== Glucose-6-phosphate 1-dehydrogenase (Os03g0318500), Oryza sativa ==

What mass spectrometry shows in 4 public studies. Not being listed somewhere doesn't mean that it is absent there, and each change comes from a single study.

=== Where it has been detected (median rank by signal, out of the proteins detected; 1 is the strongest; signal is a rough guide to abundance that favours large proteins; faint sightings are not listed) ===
leaf	no. 2000 of 7800 (3 studies, 1400 to 5000)
seed	no. 2300 of 6000 (1 study)
seedling	no. 2400 of 4200 (1 study)